== Rhodotorula toruloides ThiJ/PfpI domain protein (RHTO_04781) [M7WVH9] ==

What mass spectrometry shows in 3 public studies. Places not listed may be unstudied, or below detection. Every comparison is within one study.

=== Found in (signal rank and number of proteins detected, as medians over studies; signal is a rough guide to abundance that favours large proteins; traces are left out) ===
• cultured cells: rank 510 of 2800 (3 studies, 460 to 1200)

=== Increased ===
• xylose vs glucose as sole carbon source [Rhodotorula toruloides CBS 14 cells grown in batch bioreactor cultures under nitrogen limitation]: 3.6× (n=3)
• 120 h stationary phase vs 48 h exponential phase [Rhodotorula toruloides cells grown on xylose in batch bioreactors]: 4.1× (n=3)
• 168 h late stationary phase vs 48 h exponential phase [Rhodotorula toruloides cells grown on xylose in batch bioreactors]: 5.1× (n=3)

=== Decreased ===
• adapted strain with 20 mmol/L H2O2 (171 h) vs parental strain without H2O2 (168 h), both in late stationary phase [Rhodotorula toruloides cells grown on xylose in batch bioreactors]: 1.6× (n=3)